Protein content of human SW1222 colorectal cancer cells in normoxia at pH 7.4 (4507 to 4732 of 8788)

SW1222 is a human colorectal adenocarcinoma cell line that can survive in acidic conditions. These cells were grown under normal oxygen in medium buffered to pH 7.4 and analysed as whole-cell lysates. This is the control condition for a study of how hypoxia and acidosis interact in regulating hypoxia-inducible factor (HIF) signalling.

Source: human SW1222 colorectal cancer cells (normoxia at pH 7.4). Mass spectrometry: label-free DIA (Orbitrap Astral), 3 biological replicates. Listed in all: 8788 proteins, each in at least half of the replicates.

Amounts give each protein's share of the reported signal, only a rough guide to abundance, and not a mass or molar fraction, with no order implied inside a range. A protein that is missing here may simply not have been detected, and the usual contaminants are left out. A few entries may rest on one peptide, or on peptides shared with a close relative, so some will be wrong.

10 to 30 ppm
• ABCC10 – ATP-binding cassette sub-family C member 10
• ABO – Histo-blood group ABO system transferase
• AEBP2 – Zinc finger protein AEBP2
• AGRN – Agrin
• ALG1 – Chitobiosyldiphosphodolichol beta-mannosyltransferase
• ALG11 – GDP-Man:Man(3)GlcNAc(2)-PP-Dol alpha-1,2-mannosyltransferase
• ANAPC4 – Anaphase-promoting complex subunit 4
• ANKZF1 – tRNA endonuclease ANKZF1
• APTX – Aprataxin
• ARAF – Serine/threonine-protein kinase A-Raf
• ARHGAP5 – Rho GTPase-activating protein 5
• ARID4B – AT-rich interactive domain-containing protein 4B
• ARVCF – Splicing regulator ARVCF
• ASAH1 – Acid ceramidase
• ATP13A3 – Polyamine-transporting ATPase 13A3
• ATPAF2 – ATP synthase mitochondrial F1 complex assembly factor 2
• ATXN3 – Ataxin-3
• BANF1 – Barrier-to-autointegration factor
• BCAP29 – B-cell receptor-associated protein 29
• BOLA3 – BolA-like protein 3
• BRD3 – Bromodomain-containing protein 3
• BRD8 – Bromodomain-containing protein 8
• C2orf68 – UPF0561 protein C2orf68
• C8orf82 – UPF0598 protein C8orf82
• CA9 – Carbonic anhydrase 9
• CACUL1 – CDK2-associated and cullin domain-containing protein 1
• CADM1 – Cell adhesion molecule 1
• CALCOCO2 – Calcium-binding and coiled-coil domain-containing protein 2
• CAMK2G – Calcium/calmodulin-dependent protein kinase type II subunit gamma
• CDC42BPA – Serine/threonine-protein kinase MRCK alpha
• CDK6 – Cyclin-dependent kinase 6
• CEBPB – CCAAT/enhancer-binding protein beta
• CENPB – Major centromere autoantigen B
• CHAC2 – Glutathione-specific gamma-glutamylcyclotransferase 2
• CIZ1 – Cip1-interacting zinc finger protein
• CLCC1 – Chloride channel CLIC-like protein 1
• CLCN2 – Chloride channel protein 2
• CNOT10 – CCR4-NOT transcription complex subunit 10
• CNPY3 – Protein canopy homolog 3
• COG2 – Conserved oligomeric Golgi complex subunit 2
• CORO2A – Coronin-2A
• COX11 – Cytochrome c oxidase assembly protein COX11, mitochondrial
• COX15 – Heme A synthase COX15
• CUX1 – Homeobox protein cut-like 1
• CYP4F11 – Cytochrome P450 4F11
• DCP1B – mRNA-decapping enzyme 1B
• DDX3Y – ATP-dependent RNA helicase DDX3Y
• DHRS4 – Dehydrogenase/reductase SDR family member 4
• DIPK2A – Divergent protein kinase domain 2A
• DNMBP – Dynamin-binding protein
• DYNLT1 – Dynein light chain Tctex-type 1
• ECM1 – Extracellular matrix protein 1
• EFCAB14 – EF-hand calcium-binding domain-containing protein 14
• EHBP1L1 – EH domain-binding protein 1-like protein 1
• EHMT1 – Histone-lysine N-methyltransferase EHMT1
• ELL – RNA polymerase II elongation factor ELL
• EMC3 – ER membrane protein complex subunit 3
• EPHA1 – Ephrin type-A receptor 1
• EPM2A – Laforin, isoform 9
• ERLEC1 – Endoplasmic reticulum lectin 1
• EXPH5 – Exophilin-5
• FAM111B – Serine protease FAM111B
• FAM136A – Protein FAM136A
• FAM3A – Protein FAM3A
• FAM83F – Protein FAM83F
• FAT1 – Protocadherin Fat 1
• FLYWCH2 – FLYWCH family member 2
• FZR1 – Fizzy-related protein homolog
• GALT – Galactose-1-phosphate uridylyltransferase
• GDAP1 – Ganglioside-induced differentiation-associated protein 1
• GDPD3 – Lysophospholipase D GDPD3
• GIT2 – ARF GTPase-activating protein GIT2
• GMEB2 – Glucocorticoid modulatory element-binding protein 2
• GORAB – RAB6-interacting golgin
• GPATCH8 – G patch domain-containing protein 8
• GTF2E2 – Transcription initiation factor IIE subunit beta
• GTPBP3 – 5-taurinomethyluridine-[tRNA] synthase subunit GTPB3, mitochondrial
• HAUS5 – HAUS augmin-like complex subunit 5
• HNMT – Histamine N-methyltransferase
• HOMER1 – Homer protein homolog 1
• HS2ST1 – Heparan sulfate 2-O-sulfotransferase 1
• HSD17B7 – 3-keto-steroid reductase/17-beta-hydroxysteroid dehydrogenase 7
• IMPA2 – Inositol monophosphatase 2
• INTS4 – Integrator complex subunit 4
• IP6K1 – Inositol hexakisphosphate kinase 1
• IREB2 – Iron-responsive element-binding protein 2
• ITPR2 – Inositol 1,4,5-trisphosphate-gated calcium channel ITPR2
• JAGN1 – Protein jagunal homolog 1
• KAT8 – Histone acetyltransferase KAT8
• KDM4A – Lysine-specific demethylase 4A
• KIF3A – Kinesin-like protein KIF3A
• LDAH – Lipid droplet-associated hydrolase
• LIPT2 – Octanoyl-[acyl-carrier-protein]:protein N-octanoyltransferase LIPT2, mitochondrial
• LRIG1 – Leucine-rich repeats and immunoglobulin-like domains protein 1
• LRP4 – Low-density lipoprotein receptor-related protein 4
• MAGI1 – Membrane-associated guanylate kinase, WW and PDZ domain-containing protein 1
• MALT1 – Mucosa-associated lymphoid tissue lymphoma translocation protein 1
• MAML1 – Mastermind-like protein 1
• MAVS – Mitochondrial antiviral-signaling protein
• MCRIP2 – MAPK regulated corepressor interacting protein 2
• MDP1 – Magnesium-dependent phosphatase 1
• MED18 – Mediator of RNA polymerase II transcription subunit 18
• MGMT – Methylated-DNA--protein-cysteine methyltransferase
• MICALL1 – MICAL-like protein 1
• MIS18BP1 – Mis18-binding protein 1
• MLLT3 – Protein AF-9
• MMP14 – Matrix metalloproteinase-14
• MSL2 – E3 ubiquitin-protein ligase MSL2
• MT-ND1 – NADH-ubiquinone oxidoreductase chain 1
• MT-ND5 – NADH-ubiquinone oxidoreductase chain 5
• MTMR14 – Phosphatidylinositol-3,5-bisphosphate 3-phosphatase MTMR14
• MTO1 – 5-taurinomethyluridine-[tRNA] synthase subunit MTO1, mitochondrial
• MYCBP2 – E3 ubiquitin-protein ligase MYCBP2
• NCAPG2 – Condensin-2 complex subunit G2
• NDEL1 – Nuclear distribution protein nudE-like 1
• NFAT5 – Nuclear factor of activated T-cells 5
• NLE1 – Notchless protein homolog 1
• NOL4L – Nucleolar protein 4-like
• NOTCH1 – Neurogenic locus notch homolog protein 1
• NR2F2 – COUP transcription factor 2
• NSMCE1 – Non-structural maintenance of chromosomes element 1 homolog
• NSMCE4A – Non-structural maintenance of chromosomes element 4 homolog A
• NT5E – 5'-nucleotidase
• NUCKS1 – Nuclear ubiquitous casein and cyclin-dependent kinase substrate 1
• NUDT16L1 – Tudor-interacting repair regulator protein
• ORC1 – Origin recognition complex subunit 1
• ORC4 – Origin recognition complex subunit 4
• OSGEPL1 – tRNA N6-adenosine threonylcarbamoyltransferase, mitochondrial
• OVCA2 – Esterase OVCA2
• PACSIN3 – Protein kinase C and casein kinase substrate in neurons protein 3
• PAXBP1 – PAX3- and PAX7-binding protein 1
• PCIF1 – mRNA (2'-O-methyladenosine-N(6)-)-methyltransferase
• PDSS2 – All trans-polyprenyl-diphosphate synthase PDSS2
• PEA15 – Astrocytic phosphoprotein PEA-15
• PEAK1 – Inactive tyrosine-protein kinase PEAK1
• PEX6 – Peroxisomal ATPase PEX6
• PFDN6 – Prefoldin subunit 6
• PHACTR4 – Phosphatase and actin regulator 4
• PHKA1 – Phosphorylase b kinase regulatory subunit alpha, skeletal muscle isoform
• PHKB – Phosphorylase b kinase regulatory subunit beta
• PI4KA – Phosphatidylinositol 4-kinase alpha
• PIGK – GPI-anchor transamidase
• PISD – Phosphatidylserine decarboxylase proenzyme, mitochondrial
• PKP4 – Plakophilin-4
• PML – Protein PML
• POLB – DNA polymerase beta
• PPCDC – Phosphopantothenoylcysteine decarboxylase
• PPP1R37 – Protein phosphatase 1 regulatory subunit 37
• PRDM2 – PR domain zinc finger protein 2
• PSMB10 – Proteasome subunit beta type-10
• PSTPIP2 – Proline-serine-threonine phosphatase-interacting protein 2
• PTGR1 – Prostaglandin reductase 1
• RABEP1 – Rab GTPase-binding effector protein 1
• RABEP2 – Rab GTPase-binding effector protein 2
• RAD51 – DNA repair protein RAD51 homolog 1
• RAVER2 – Ribonucleoprotein PTB-binding 2
• RB1CC1 – RB1-inducible coiled-coil protein 1
• RBM12B – RNA-binding protein 12B
• REEP3 – Receptor expression-enhancing protein 3
• RGL2 – Ral guanine nucleotide dissociation stimulator-like 2
• RGL3 – Ral guanine nucleotide dissociation stimulator-like 3
• RHOT1 – Mitochondrial Rho GTPase 1
• RMND1 – Required for meiotic nuclear division protein 1 homolog
• RRN3 – RNA polymerase I-specific transcription initiation factor RRN3
• RSF1 – Remodeling and spacing factor 1
• RUSF1 – RUS family member 1
• S100A14 – Protein S100-A14
• SAAL1 – Protein SAAL1
• SBF1 – Myotubularin-related protein 5
• SEC61G – Protein transport protein Sec61 subunit gamma
• SELENOF – Selenoprotein F
• SFXN2 – Sideroflexin-2
• SFXN4 – Sideroflexin-4
• SH3KBP1 – SH3 domain-containing kinase-binding protein 1
• SIRT6 – NAD-dependent protein deacylase sirtuin-6
• SKA3 – Spindle and kinetochore-associated protein 3
• SLC19A1 – Reduced folate transporter
• SLC27A3 – Long-chain fatty acid transport protein 3
• SLC35A4 – SLC35A4 upstream open reading frame protein
• SMARCAL1 – SWI/SNF-related matrix-associated actin-dependent regulator of chromatin subfamily A-like protein 1
• SMC5 – Structural maintenance of chromosomes protein 5
• SNAPC2 – snRNA-activating protein complex subunit 2
• SORL1 – Sortilin-related receptor
• SP3 – Transcription factor Sp3
• SPC24 – Kinetochore protein Spc24
• SPC25 – Kinetochore protein Spc25
• SPRYD7 – SPRY domain-containing protein 7
• SRCAP – Helicase SRCAP
• STX16 – Syntaxin-16
• SYNJ2BP – Synaptojanin-2-binding protein
• TACC3 – Transforming acidic coiled-coil-containing protein 3
• TCF3 – Transcription factor E2-alpha
• TCF7L2 – Transcription factor 7-like 2
• TENT4A – Terminal nucleotidyltransferase 4A
• TIMP1 – Metalloproteinase inhibitor 1
• TMEM201 – Transmembrane protein 201
• TMEM63A – Mechanosensitive cation channel TMEM63A
• TMUB2 – Transmembrane and ubiquitin-like domain-containing protein 2
• TNRC6B – Trinucleotide repeat-containing gene 6B protein
• TOLLIP – Toll-interacting protein
• TOM1L2 – TOM1-like protein 2
• TRAF2 – TNF receptor-associated factor 2
• TRAPPC11 – Trafficking protein particle complex subunit 11
• TRAPPC13 – Trafficking protein particle complex subunit 13
• TRAPPC9 – Trafficking protein particle complex subunit 9
• TRIM4 – E3 ubiquitin-protein ligase TRIM4
• TSPAN3 – Tetraspanin-3
• TSPAN8 – Tetraspanin-8
• TTC5 – Tetratricopeptide repeat protein 5
• TUBGCP3 – Gamma-tubulin complex component 3
• UBASH3B – Ubiquitin-associated and SH3 domain-containing protein B
• UBE2D1 – Ubiquitin-conjugating enzyme E2 D1
• UBR3 – E3 ubiquitin-protein ligase UBR3
• UQCR11 – Cytochrome b-c1 complex subunit 10
• USP20 – Ubiquitin carboxyl-terminal hydrolase 20
• USP47 – Ubiquitin carboxyl-terminal hydrolase 47
• VPS16 – Vacuolar protein sorting-associated protein 16 homolog
• WBP4 – WW domain-binding protein 4
• XYLB – Xylulose kinase
• YY1 – Transcriptional repressor protein YY1
• ZC3H13 – Zinc finger CCCH domain-containing protein 13
• ZFP91 – E3 ubiquitin-protein ligase ZFP91
• ZFYVE19 – Abscission/NoCut checkpoint regulator
• ZNF24 – Zinc finger protein 24
• ZNF592 – Zinc finger protein 592
• ZNF768 – Zinc finger protein 768